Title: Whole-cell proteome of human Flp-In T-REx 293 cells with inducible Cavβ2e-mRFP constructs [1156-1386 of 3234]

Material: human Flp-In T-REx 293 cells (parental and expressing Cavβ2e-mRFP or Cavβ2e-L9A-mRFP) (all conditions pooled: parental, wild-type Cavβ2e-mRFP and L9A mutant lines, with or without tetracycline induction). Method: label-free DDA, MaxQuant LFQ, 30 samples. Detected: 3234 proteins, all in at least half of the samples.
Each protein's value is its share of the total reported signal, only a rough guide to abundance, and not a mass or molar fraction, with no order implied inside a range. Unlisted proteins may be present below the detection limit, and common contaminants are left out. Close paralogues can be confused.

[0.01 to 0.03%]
AAAS
AASDHPPT
ACBD3
ADI1
AGPS
AHNAK
AIP
AK4
AKAP12
AP1G1
AP2A2
AP3B1
AP3D1
AP3M1
ARF4
ARHGEF2
ARMT1
ARPP19
ATP5F1E/ATP5F1EP2
ATP6V0D1
ATP6V1H
ATXN2L
BCAS2
BCAT2
CADM1
CAPN2
CAPZA2
CCDC124
CD81
CDK2
CHCHD4
CHMP4B
CKAP5
CKS1B
COPS5
CORO1B
CORO7-PAM16
COX6C
CPOX
CPSF7
CPVL
CRABP2
CSK
CSTF1
CSTF2
CYB5A
DARS2
DDAH1
DDX18
DDX56
DHX30
DIS3
DLST
DNAJB11
DNAJC11
DPH2
DR1
DTD1
DYNLT1
EIF2B3
EIF4G2
ENSA
EPHX1
ERO1A
EXOSC3
EXOSC5
FERMT2
FXR2
G3BP2
GALK1
GALNT2
GAR1
GEMIN5
GFPT1
GLRX5
GNAS
GNB4
GORASP2
GRPEL1
GSTM3
GTF2F2
GTF3C4
HDHD5
HINT2
HSBP1
HSPA14
IDH2
IDH3B
IMPDH1
INF2
ITGB1
ITPA
IVD
JUP
KLC1
KPNA1
LANCL1
LETM1
LGALS3BP
LRRC41
LSM12
MAP2K2
MDN1
ME1
MESD
MLF2
MRPL10
MRPS22
MRPS35
MSH6
MYG1
MYO1C
MYO6
NAT10
NCAPH
NDRG3
NDUFA10
NDUFS1
NDUFS2
NDUFS3
NDUFV1
NHERF1
NIPSNAP1
NMD3
NNT
NOC4L
NOP56
NOP58
NPLOC4
NT5DC1
NTPCR
NUFIP2
NUMA1
NUP133
NUP43
NUP62
NUP88
OGDH
OGFOD1
OGT
PACSIN2
PAIP1
PAPSS1
PDLIM5
PFDN4
PFKM
PHF5A
PITRM1
PLD3
PM20D2
POGLUT3
POLA2
POLR1C
POLR2B
POLR2I
PPAT
PPIE
PPIH
PPME1
PPP6R3
PPT1
PQBP1
PRPF31
PRRC2C
PUS7
PWP1
PWP2
PYGB
QPRT
RAC1/RAC2
RAD50
RBM10
RBM12
RFC2
RFC3
RPL7L1
RPRD1B
RSU1
RTN3
S100A13
SAMHD1
SAR1B
SBDS
SCAMP1
SCARB2
SCP2
SEC23A
SEH1L
SEPTIN11
SEPTIN9
SLK
SMARCA5
SMNDC1
SRI
SRP19
SRP68
STAU1
SUPT4H1
TACO1
TBL1XR1
TBRG4
TCAF1
TCERG1
TEX10
TFG
THOC3
THOC5
TIMM23
TIMM44
TM9SF3
TMED7
TMEM14C
TOMM20
TPD52
TSR1
TST
TTC1
UAP1
UBE2O
UBXN1
UBXN7
UQCR10
USP11
UTP18
VPS26A
VPS36
WDR36
WDR82
XPOT
YTHDF2
ZRANB2